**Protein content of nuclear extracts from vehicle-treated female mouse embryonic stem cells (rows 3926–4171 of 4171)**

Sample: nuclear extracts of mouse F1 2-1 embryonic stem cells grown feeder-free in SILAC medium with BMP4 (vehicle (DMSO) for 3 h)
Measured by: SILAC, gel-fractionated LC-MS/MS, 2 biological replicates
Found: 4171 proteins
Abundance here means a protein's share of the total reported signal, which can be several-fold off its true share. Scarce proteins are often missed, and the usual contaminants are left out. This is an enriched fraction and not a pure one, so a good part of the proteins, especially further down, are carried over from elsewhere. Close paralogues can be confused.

| gene | protein name | share (ppm) | detected in | annotated in |
| --- | --- | --- | --- | --- |
| Ier2 | Immediate early response gene 2 protein | 0.86 | 2/2 | cytoplasm and nucleus |
| Ajuba | LIM domain-containing protein ajuba | 0.86 | 1/2 | cytoplasm and cytoskeleton |
| Rtf1 | RNA polymerase-associated protein RTF1 homolog | 0.86 | 2/2 | nucleus and nucleoplasm |
| Klc4 | Kinesin light chain 4 | 0.85 | 2/2 | cytoplasm and cytoskeleton |
| Ptprk | Receptor-type tyrosine-protein phosphatase kappa | 0.84 | 1/2 | membrane |
| Xpc | DNA repair protein complementing XP-C cells homolog | 0.84 | 2/2 | nucleus and chromosome |
| As3mt | Arsenite methyltransferase | 0.84 | 2/2 | cytoplasm and cytosol |
| Pecr | Peroxisomal trans-2-enoyl-CoA reductase | 0.84 | 2/2 | peroxisome |
| Stk4/Stk3 | Serine/threonine-protein kinase 4 | 0.84 | 1/2 | cytoplasm and nucleus |
| Arhgap17 | Rho GTPase-activating protein 17 | 0.83 | 2/2 | membrane and cytoplasm |
| Pofut1 | GDP-fucose protein O-fucosyltransferase 1 | 0.83 | 2/2 | endoplasmic reticulum |
| Mrps24 | Small ribosomal subunit protein uS3m | 0.82 | 1/2 | mitochondrion |
| Thap1 | THAP domain-containing protein 1 | 0.82 | 2/2 | nucleus and nucleoplasm |
| Pcyox1l | Prenylcysteine oxidase 1-like | 0.82 | 2/2 | secreted |
| Cpt2 | Carnitine O-palmitoyltransferase 2, mitochondrial | 0.81 | 2/2 | mitochondrion |
| Rabl2 | Rab-like protein 2A | 0.81 | 2/2 |  |
| Szt2 | KICSTOR complex protein SZT2 | 0.81 | 2/2 | lysosome and peroxisome |
| Glipr2 | Golgi-associated plant pathogenesis-related protein 1 | 0.81 | 2/2 | Golgi |
| Dars2 | Aspartate--tRNA ligase, mitochondrial | 0.81 | 2/2 | mitochondrion |
| Fntb | Protein farnesyltransferase subunit beta | 0.8 | 1/2 |  |
| Erlin2 | Erlin-2 | 0.8 | 1/2 | endoplasmic reticulum |
| Coro7 | Coronin-7 | 0.8 | 1/2 | Golgi and cytoplasmic vesicle |
| Mpp7 | MAGUK p55 subfamily member 7 | 0.8 | 1/2 | membrane and lateral cell membrane |
| Psma8 | Proteasome subunit alpha type-8 | 0.79 | 1/2 | nucleus |
| Ndufa6 | NADH dehydrogenase [ubiquinone] 1 alpha subcomplex subunit 6 | 0.79 | 1/2 | mitochondrion |
| Hars2 | Histidine--tRNA ligase, mitochondrial | 0.77 | 1/2 | mitochondrion |
| Lrrc2 | Leucine-rich repeat-containing protein 2 | 0.77 | 2/2 |  |
| Hip1r | Huntingtin-interacting protein 1-related protein | 0.77 | 1/2 | cytoplasm and perinuclear region |
| Dym | Dymeclin | 0.77 | 2/2 | cytoplasm and Golgi |
| Itga5 | Integrin alpha-5 | 0.77 | 1/2 | cell membrane and cell junction |
| Etnk1 | Ethanolamine kinase 1 | 0.76 | 2/2 | cytoplasm |
| Pan2 | PAN2-PAN3 deadenylation complex catalytic subunit Pan2 | 0.76 | 2/2 | cytoplasm and p-body |
| Golga7 | Golgin subfamily A member 7 | 0.76 | 2/2 | Golgi |
| Atpaf1 | ATP synthase mitochondrial F1 complex assembly factor 1 | 0.75 | 1/2 | mitochondrion |
| Cic | Protein capicua homolog | 0.74 | 2/2 | nucleus |
| Slc4a1ap | Solute carrier family 4 (anion exchanger), member 1, adaptor protein | 0.74 | 1/2 |  |
| Znf185 | Zinc finger protein 185 | 0.74 | 1/2 | cytoplasm and cytoskeleton |
| Hemk2 | Methyltransferase HEMK2 | 0.73 | 1/2 | nucleus |
| Slc7a6os | Probable RNA polymerase II nuclear localization protein SLC7A6OS | 0.73 | 1/2 | cytoplasm and nucleus |
| Lamtor5 | Ragulator complex protein LAMTOR5 | 0.73 | 1/2 | lysosome and cytoplasm |
| Pfkm | ATP-dependent 6-phosphofructokinase, muscle type | 0.73 | 2/2 | cytoplasm and cell projection |
| Ttc9c | Tetratricopeptide repeat protein 9C | 0.73 | 1/2 |  |
| Nubp1 | Cytosolic Fe-S cluster assembly factor NUBP1 | 0.72 | 2/2 | cytoplasm and nucleus |
| Lztfl1 | Leucine zipper transcription factor-like protein 1 | 0.72 | 2/2 | cytoplasm |
| Kif3a | Kinesin-like protein KIF3A | 0.7 | 1/2 | cytoplasm and cytoskeleton |
| Gsk3a | Glycogen synthase kinase-3 alpha | 0.7 | 2/2 |  |
| Atg16l1 | Autophagy-related protein 16-1 | 0.7 | 1/2 | cytoplasm and preautophagosomal structure membrane |
| Zc3h8 | Zinc finger CCCH domain-containing protein 8 | 0.69 | 2/2 | nucleus |
| Ube2g2 | Ubiquitin-conjugating enzyme E2 G2 | 0.69 | 1/2 | endoplasmic reticulum and lipid droplet |
| Tlk2 | Serine/threonine-protein kinase tousled-like 2 | 0.68 | 1/2 | nucleus and nucleoplasm |
| Cdipt | CDP-diacylglycerol--inositol 3-phosphatidyltransferase | 0.68 | 1/2 | endoplasmic reticulum and cell membrane |
| Vps41 | Vacuolar protein sorting-associated protein 41 homolog | 0.67 | 2/2 | endosome membrane and late endosome membrane |
| Ythdf1 | YTH domain-containing family protein 1 | 0.67 | 2/2 | cytoplasm and p-body |
| Ythdf3 | YTH domain-containing family protein 3 | 0.67 | 2/2 | cytoplasm and cytosol |
| Zfp280b | Zinc finger protein 280B | 0.67 | 2/2 |  |
| Hus1 | Checkpoint protein HUS1 | 0.64 | 1/2 | nucleus and cytoplasm |
| Sumo3 | Small ubiquitin-related modifier 3 | 0.64 | 1/2 | cytoplasm and nucleus |
| Cdca8 | Borealin | 0.64 | 2/2 | nucleus and nucleolus |
| Zmat3 | Zinc finger matrin-type protein 3 | 0.64 | 2/2 | nucleus and nucleolus |
| Zfp646 | Zinc finger protein 646 | 0.63 | 1/2 |  |
| Stxbp2 | Syntaxin-binding protein 2 | 0.63 | 1/2 |  |
| Mlec | Malectin | 0.63 | 2/2 | endoplasmic reticulum |
| Crmp1 | Dihydropyrimidinase-related protein 1 | 0.63 | 1/2 | cytoplasm and cytoskeleton |
| Rnf31 | E3 ubiquitin-protein ligase RNF31 | 0.62 | 1/2 | cytoplasm |
| Pusl1 | tRNA pseudouridine synthase-like 1 | 0.62 | 1/2 |  |
| Camk2g | Calcium/calmodulin-dependent protein kinase type II subunit gamma | 0.62 | 1/2 | sarcoplasmic reticulum membrane |
| Adss1 | Adenylosuccinate synthetase isozyme 1 | 0.62 | 1/2 | cytoplasm and membrane |
| Mrpl45 | Large ribosomal subunit protein mL45 | 0.62 | 1/2 | mitochondrion |
| Smug1 | Single-strand selective monofunctional uracil DNA glycosylase | 0.61 | 1/2 | nucleus |
| Anxa1 | Annexin A1 | 0.61 | 1/2 | nucleus and cytoplasm |
| Tti1 | TELO2-interacting protein 1 homolog | 0.6 | 1/2 | cytoplasm |
| Fhip2a | FHF complex subunit HOOK interacting protein 2A | 0.6 | 2/2 |  |
| Dcaf4 | DDB1- and CUL4-associated factor 4 | 0.6 | 1/2 |  |
| Ncoa5 | Nuclear receptor coactivator 5 | 0.59 | 2/2 | nucleus |
| Mysm1 | Deubiquitinase MYSM1 | 0.59 | 1/2 | nucleus and cytoplasm |
| Dpysl5 | Dihydropyrimidinase-related protein 5 | 0.59 | 1/2 | cytoplasm |
| Tgs1 | Trimethylguanosine synthase | 0.59 | 1/2 | cytoplasm and nucleus |
| Yif1b | Protein YIF1B | 0.59 | 1/2 | endoplasmic reticulum and Golgi |
| Taok1 | Serine/threonine-protein kinase TAO1 | 0.58 | 2/2 | cytoplasm |
| Esco2 | N-acetyltransferase ESCO2 | 0.57 | 2/2 | nucleus and chromosome |
| Pam16 | Mitochondrial import inner membrane translocase subunit TIM16 | 0.57 | 2/2 | mitochondrion |
| S100a10 | Protein S100-A10 | 0.57 | 1/2 |  |
| Pxk | PX domain-containing protein kinase-like protein | 0.57 | 1/2 | cytoplasm and cell membrane |
| Senp2 | Sentrin-specific protease 2 | 0.56 | 1/2 | nucleus and nuclear pore complex |
| Mrpl50 | Large ribosomal subunit protein mL50 | 0.56 | 1/2 | mitochondrion |
| Ndufv1 | NADH dehydrogenase [ubiquinone] flavoprotein 1, mitochondrial | 0.56 | 1/2 | mitochondrion |
| Vrk3 | Serine/threonine-protein kinase VRK3 | 0.56 | 1/2 | nucleus and cytoplasm |
| Tradd | Tumor necrosis factor receptor type 1-associated DEATH domain protein | 0.56 | 1/2 | nucleus and cytoplasm |
| Skp2 | S-phase kinase-associated protein 2 | 0.55 | 1/2 | cytoplasm and nucleus |
| Fbxo21 | F-box only protein 21 | 0.54 | 2/2 |  |
| Gpatch1 | G patch domain-containing protein 1 | 0.54 | 1/2 |  |
| Vps26c | Vacuolar protein sorting-associated protein 26C | 0.53 | 1/2 | endosome |
| Kif14 | Kinesin-like protein KIF14 | 0.53 | 1/2 | nucleus and cytoplasm |
| Haus7 | HAUS augmin-like complex subunit 7 | 0.53 | 2/2 | cytoplasm and cytoskeleton |
| Fbxo28 | F-box only protein 28 | 0.53 | 2/2 | chromosome and centromere |
| Rpl37 | Large ribosomal subunit protein eL37 | 0.53 | 2/2 | cytoplasm |
| Prss3b | trypsin | 0.52 | 1/2 |  |
| Snx24 | Sorting nexin-24 | 0.52 | 2/2 | cytoplasmic vesicle membrane |
| Snx30 | Sorting nexin-30 | 0.52 | 2/2 | early endosome membrane |
| Akap11 | A kinase anchor protein 11 | 0.51 | 2/2 |  |
| Klf13 | Krueppel-like factor 13 | 0.51 | 2/2 | nucleus |
| Phka1 | Phosphorylase b kinase regulatory subunit alpha, skeletal muscle isoform | 0.51 | 1/2 | cell membrane |
| Sars2 | Serine--tRNA ligase, mitochondrial | 0.5 | 1/2 | mitochondrion |
| Csk | Tyrosine-protein kinase CSK | 0.5 | 1/2 | cytoplasm and cell membrane |
| Myd88 | Myeloid differentiation primary response protein MyD88 | 0.5 | 2/2 | cytoplasm and nucleus |
| Lztr1 | Leucine-zipper-like transcriptional regulator 1 | 0.5 | 1/2 | endomembrane system and recycling endosome |
| Rab21 | Ras-related protein Rab-21 | 0.49 | 2/2 | endoplasmic reticulum and Golgi |
| S100a13 | Protein S100-A13 | 0.49 | 2/2 | cytoplasm and secreted |
| Aldh1b1 | Aldehyde dehydrogenase X, mitochondrial | 0.49 | 2/2 | mitochondrion |
| Khdc4 | KH homology domain-containing protein 4 | 0.49 | 2/2 | nucleus and cytoplasm |
| Nkiras2 | NF-kappa-B inhibitor-interacting Ras-like protein 2 | 0.49 | 1/2 | cytoplasm |
| Lims1/Lims2 | LIM and senescent cell antigen-like-containing domain protein 1 | 0.49 | 2/2 | cell junction and focal adhesion |
| Praf2 | PRA1 family protein 2 | 0.48 | 1/2 | endosome membrane |
| Q9CRW3 | UPF0538 protein C2orf76 homolog | 0.48 | 2/2 |  |
| Pipox | Peroxisomal sarcosine oxidase | 0.47 | 2/2 | peroxisome |
| Fam185a | Protein FAM185A | 0.47 | 1/2 |  |
| Cep97 | Centrosomal protein of 97 kDa | 0.47 | 1/2 | cytoplasm and cytoskeleton |
| Rxrb | Retinoic acid receptor RXR-beta | 0.46 | 2/2 | nucleus and cytoplasm |
| Myo6 | Unconventional myosin-VI | 0.46 | 2/2 | Golgi and nucleus |
| Kank4 | KN motif and ankyrin repeat domain-containing protein 4 | 0.46 | 1/2 | cytoplasm |
| Lyrm4 | LYR motif-containing protein 4 | 0.46 | 1/2 | mitochondrion and nucleus |
| Mrpl18 | Large ribosomal subunit protein uL18m | 0.46 | 2/2 | mitochondrion |
| Atg13 | Autophagy-related protein 13 | 0.45 | 2/2 | cytoplasm and cytosol |
| Ptcd2 | Pentatricopeptide repeat-containing protein 2, mitochondrial | 0.45 | 2/2 | mitochondrion |
| Zmat2 | Zinc finger matrin-type protein 2 | 0.45 | 2/2 | nucleus |
| Mrpl43 | Large ribosomal subunit protein mL43 | 0.45 | 2/2 | mitochondrion |
| Cmc1 | COX assembly mitochondrial protein homolog | 0.45 | 2/2 | mitochondrion |
| Plekhg5 | Pleckstrin homology domain-containing family G member 5 | 0.45 | 1/2 | cytoplasm and perinuclear region |
| Specc1l | Cytospin-A | 0.45 | 1/2 | cytoplasm and cytoskeleton |
| Vps11 | Vacuolar protein sorting-associated protein 11 homolog | 0.44 | 2/2 | late endosome membrane and lysosome |
| Pus10 | tRNA pseudouridine synthase Pus10 | 0.44 | 2/2 | nucleus and cytoplasm |
| Zbtb10 | Zinc finger and BTB domain containing 10 | 0.44 | 2/2 |  |
| Ccdc86 | Coiled-coil domain-containing protein 86 | 0.43 | 1/2 | nucleus and chromosome |
| Stxbp3 | Syntaxin-binding protein 3 | 0.43 | 2/2 | cytoplasm and cytosol |
| Eml2 | Echinoderm microtubule-associated protein-like 2 | 0.43 | 2/2 | cytoplasm and cytoskeleton |
| Casp6 | Caspase-6 | 0.42 | 1/2 | cytoplasm and nucleus |
| Smg5 | Nonsense-mediated mRNA decay factor SMG5 | 0.42 | 2/2 | cytoplasm and nucleus |
| Pik3c3 | Phosphatidylinositol 3-kinase catalytic subunit type 3 | 0.42 | 1/2 | midbody and late endosome |
| Snx9 | Sorting nexin-9 | 0.42 | 1/2 | cytoplasmic vesicle membrane and cell membrane |
| Cdc45 | Cell division control protein 45 homolog | 0.41 | 1/2 | nucleus |
| Sil1 | Nucleotide exchange factor SIL1 | 0.4 | 1/2 | endoplasmic reticulum |
| Bloc1s1 | Biogenesis of lysosome-related organelles complex 1 subunit 1 | 0.4 | 1/2 | mitochondrion and cytoplasm |
| Taf10 | Transcription initiation factor TFIID subunit 10 | 0.4 | 2/2 | nucleus |
| Id1 | DNA-binding protein inhibitor ID-1 | 0.4 | 1/2 | cytoplasm and nucleus |
| Isy1 | Pre-mRNA-splicing factor ISY1 homolog | 0.4 | 2/2 | nucleus |
| Ppp1r12c | Protein phosphatase 1 regulatory subunit 12C | 0.39 | 1/2 | cytoplasm and cytoskeleton |
| Ndc80 | Kinetochore protein NDC80 homolog | 0.39 | 1/2 | nucleus and chromosome |
| Zc3hav1l | Zinc finger CCCH-type antiviral protein 1-like | 0.39 | 1/2 |  |
| Ogfr | Opioid growth factor receptor | 0.38 | 1/2 | cytoplasm and nucleus |
| Ugp2 | UTP--glucose-1-phosphate uridylyltransferase | 0.38 | 1/2 | cytoplasm |
| Oxr1 | Oxidation resistance protein 1 | 0.38 | 2/2 | mitochondrion and nucleus |
| Ift25 | Intraflagellar transport protein 25 homolog | 0.38 | 1/2 | cell projection and cilium |
| Dcaf7 | DDB1- and CUL4-associated factor 7 | 0.38 | 1/2 | cytoplasm and nucleus |
| Cog6 | Conserved oligomeric Golgi complex subunit 6 | 0.37 | 1/2 | Golgi |
| Ccdc88a | Girdin | 0.37 | 1/2 | cell membrane and cytoplasm |
| Cbl | E3 ubiquitin-protein ligase CBL | 0.37 | 1/2 | cytoplasm and cell membrane |
| Ccnq | Cyclin-Q | 0.36 | 1/2 |  |
| Pik3cb | Phosphatidylinositol 4,5-bisphosphate 3-kinase catalytic subunit beta isoform | 0.36 | 1/2 | cytoplasm and nucleus |
| Pfn2 | Profilin-2 | 0.36 | 1/2 | cytoplasm and cytoskeleton |
| Zswim1 | Zinc finger SWIM domain-containing protein 1 | 0.35 | 1/2 |  |
| Pdxp | Chronophin | 0.35 | 1/2 | cytoplasm and cytosol |
| Jpt1 | Jupiter microtubule associated homolog 1 | 0.35 | 1/2 | nucleus and cytoplasm |
| Nek9 | Serine/threonine-protein kinase Nek9 | 0.35 | 1/2 | cytoplasm and nucleus |
| Pgm2l1 | Glucose 1,6-bisphosphate synthase | 0.34 | 1/2 | cytoplasm and cytosol |
| Mtdh | Protein LYRIC | 0.34 | 2/2 | endoplasmic reticulum and nucleus |
| Akap1 | A-kinase anchor protein 1, mitochondrial | 0.34 | 2/2 | mitochondrion and endoplasmic reticulum |
| Snx27 | Sorting nexin-27 | 0.34 | 2/2 | early endosome membrane and cytoplasm |
| Thtpa | Thiamine-triphosphatase | 0.34 | 1/2 | cytoplasm |
| Syngr2 | Synaptogyrin-2 | 0.34 | 1/2 | cytoplasmic vesicle membrane and cytoplasmic vesicle |
| Aif1l | Allograft inflammatory factor 1-like | 0.33 | 1/2 | cytoplasm and cytoskeleton |
| Numb | Protein numb homolog | 0.33 | 1/2 | cell membrane and endosome membrane |
| Ndufa8 | NADH dehydrogenase [ubiquinone] 1 alpha subcomplex subunit 8 | 0.32 | 1/2 | mitochondrion |
| Eif4ebp2 | Eukaryotic translation initiation factor 4E-binding protein 2 | 0.32 | 2/2 | cytoplasm and nucleus |
| Usp22/Usp27x | Ubiquitin carboxyl-terminal hydrolase 22 | 0.31 | 1/2 | nucleus and cytoplasm |
| Btk | Tyrosine-protein kinase BTK | 0.31 | 2/2 | cytoplasm and cell membrane |
| Ubac1 | Ubiquitin-associated domain-containing protein 1 | 0.31 | 2/2 | cytoplasm |
| Znhit6 | Box C/D snoRNA protein 1 | 0.3 | 1/2 |  |
| Lrch2 | Leucine-rich repeat and calponin homology domain-containing protein 2 | 0.3 | 1/2 |  |
| Git2 | ARF GTPase-activating protein GIT2 | 0.3 | 1/2 |  |
| Ppp1r21 | Protein phosphatase 1 regulatory subunit 21 | 0.3 | 2/2 | early endosome |
| Abcd3 | ATP-binding cassette sub-family D member 3 | 0.29 | 1/2 | peroxisome |
| Bphl | Serine hydrolase BPHL | 0.29 | 1/2 | mitochondrion |
| Mospd2 | Motile sperm domain-containing protein 2 | 0.28 | 2/2 | endoplasmic reticulum |
| Clk2 | Dual specificity protein kinase CLK2 | 0.27 | 2/2 | nucleus |
| Celsr2 | Cadherin EGF LAG seven-pass G-type receptor 2 | 0.27 | 1/2 | cell membrane |
| Taf4 | TATA-box binding protein associated factor 4 | 0.27 | 2/2 |  |
| Nsrp1 | Nuclear speckle splicing regulatory protein 1 | 0.27 | 2/2 | nucleus |
| Hmgn5 | High mobility group nucleosome-binding domain-containing protein 5 | 0.27 | 1/2 | nucleus |
| Kdsr | 3-ketodihydrosphingosine reductase | 0.27 | 1/2 | endoplasmic reticulum |
| Rabep1 | Rab GTPase-binding effector protein 1 | 0.26 | 1/2 | cytoplasm and early endosome |
| Ndufaf3 | NADH dehydrogenase [ubiquinone] 1 alpha subcomplex assembly factor 3 | 0.26 | 1/2 | nucleus and mitochondrion |
| Vps8 | Vacuolar protein sorting-associated protein 8 homolog | 0.26 | 1/2 |  |
| Fam76a | Protein FAM76A | 0.26 | 1/2 |  |
| Spast | Spastin | 0.25 | 1/2 | membrane and endoplasmic reticulum |
| Edem3 | ER degradation-enhancing alpha-mannosidase-like protein 3 | 0.25 | 1/2 | endoplasmic reticulum |
| Bet1 | BET1 homolog | 0.25 | 1/2 | endoplasmic reticulum and Golgi |
| Epn2 | Epsin-2 | 0.25 | 1/2 | cytoplasm |
| Alkbh3 | Alpha-ketoglutarate-dependent dioxygenase alkB homolog 3 | 0.24 | 2/2 | nucleus and cytoplasm |
| Stk25 | Serine/threonine-protein kinase 25 | 0.24 | 1/2 | cytoplasm and Golgi |
| Sntb2 | Beta-2-syntrophin | 0.24 | 1/2 | membrane and cytoplasmic vesicle |
| Tars2 | Threonine--tRNA ligase, mitochondrial | 0.24 | 1/2 | mitochondrion |
| Tbcc | Tubulin-specific chaperone C | 0.23 | 2/2 | cytoplasm |
| Sh3bp1 | SH3 domain-binding protein 1 | 0.22 | 1/2 | cell projection and cell junction |
| Rmnd5a | E3 ubiquitin-protein ligase RMND5A | 0.22 | 1/2 | nucleus and nucleoplasm |
| Ociad1 | OCIA domain-containing protein 1 | 0.22 | 1/2 | endosome |
| Epg5 | Ectopic P granules protein 5 homolog | 0.22 | 1/2 | cytoplasm and perinuclear region |
| Stx12 | Syntaxin-12 | 0.21 | 1/2 | endosome membrane and Golgi |
| Yeats2 | YEATS domain-containing protein 2 | 0.21 | 1/2 | nucleus |
| Smarcal1 | SWI/SNF-related matrix-associated actin-dependent regulator of chromatin subfamily A-like protein 1 | 0.21 | 1/2 | nucleus |
| Prkaa1/Prkaa2 | 5'-AMP-activated protein kinase catalytic subunit alpha-1 | 0.2 | 1/2 | cytoplasm and nucleus |
| Dlg3 | Disks large homolog 3 | 0.2 | 1/2 |  |
| Bnip1 | Vesicle transport protein SEC20 | 0.19 | 1/2 | endoplasmic reticulum and mitochondrion |
| Stxbp1 | Syntaxin-binding protein 1 | 0.19 | 1/2 | cytoplasm and cytosol |
| Rab3gap1 | Rab3 GTPase-activating protein catalytic subunit | 0.19 | 1/2 | cytoplasm and endoplasmic reticulum |
| Crabp2 | Cellular retinoic acid-binding protein 2 | 0.18 | 1/2 | cytoplasm and endoplasmic reticulum |
| Zbtb11 | Zinc finger and BTB domain-containing protein 11 | 0.18 | 1/2 | nucleus and nucleolus |
| Nudt11/Nudt10 | Diphosphoinositol polyphosphate phosphohydrolase 3-beta | 0.18 | 1/2 | cytoplasm |
| Ubac2 | Ubiquitin-associated domain-containing protein 2 | 0.18 | 1/2 | endoplasmic reticulum |
| H2ax | Histone H2AX | 0.18 | 2/2 | nucleus and chromosome |
| Kin | DNA/RNA-binding protein KIN17 | 0.17 | 1/2 | nucleus and cytoplasm |
| Pde5a | cGMP-specific 3',5'-cyclic phosphodiesterase | 0.17 | 1/2 |  |
| Pinx1 | PIN2/TERF1-interacting telomerase inhibitor 1 | 0.16 | 1/2 | nucleus and nucleolus |
| Tecpr2 | Tectonin beta-propeller repeat containing 2 | 0.16 | 1/2 |  |
| Ap3m1 | AP-3 complex subunit mu-1 | 0.16 | 1/2 | Golgi and cytoplasmic vesicle membrane |
| Cep192 | Centrosomal protein 192 | 0.15 | 1/2 |  |
| Hook1 | Protein Hook homolog 1 | 0.15 | 1/2 | cytoplasm and cytoskeleton |
| Sos1 | Son of sevenless homolog 1 | 0.14 | 1/2 |  |
| Mbd4 | Methyl-CpG-binding domain protein 4 | 0.14 | 1/2 | nucleus |
| Tbc1d22a | TBC1 domain family member 22A | 0.13 | 1/2 |  |
| Iqcb1 | IQ calmodulin-binding motif-containing protein 1 | 0.12 | 1/2 | cytoplasm and cytoskeleton |
| Tpm2 | Tropomyosin beta chain | 0.11 | 1/2 | cytoplasm and cytoskeleton |
| Ap3s2 | AP-3 complex subunit sigma-2 | 0.11 | 1/2 | Golgi and cytoplasmic vesicle membrane |
| Uba52 | Ubiquitin-ribosomal protein eL40 fusion protein | 0.099 | 1/2 | cytoplasm and nucleus |
| Gmeb1 | Glucocorticoid modulatory element-binding protein 1 | 0.099 | 1/2 | nucleus and cytoplasm |
| Clmn | Calmin | 0.093 | 1/2 | membrane and cytoplasm |
| Spdl1 | Protein Spindly | 0.092 | 1/2 | cytoplasm and cytoskeleton |
| Serpinb1a | Leukocyte elastase inhibitor A | 0.091 | 1/2 | secreted and cytoplasm |
| Ttc4 | Tetratricopeptide repeat protein 4 | 0.087 | 1/2 | nucleus and nucleoplasm |
| Fam76b | Protein FAM76B | 0.083 | 1/2 | nucleus |
| Cep41 | Centrosomal protein of 41 kDa | 0.081 | 1/2 | cytoplasm and cytoskeleton |
| Mrpl11 | Large ribosomal subunit protein uL11m | 0.069 | 1/2 | mitochondrion |
| Fbp2 | Fructose-1,6-bisphosphatase isozyme 2 | 0.06 | 1/2 | cell junction and cytoplasm |
| Elmo1 | Engulfment and cell motility protein 1 | 0.059 | 1/2 | cytoplasm and cell membrane |
| Ehbp1 | EH domain-binding protein 1 | 0.044 | 1/2 | cytoplasm and membrane |
| Naa30 | N-alpha-acetyltransferase 30 | 0.028 | 1/2 | cytoplasm and nucleus |
| Serf2/Serf1 | Small EDRK-rich factor 2 | 0.012 | 1/2 |  |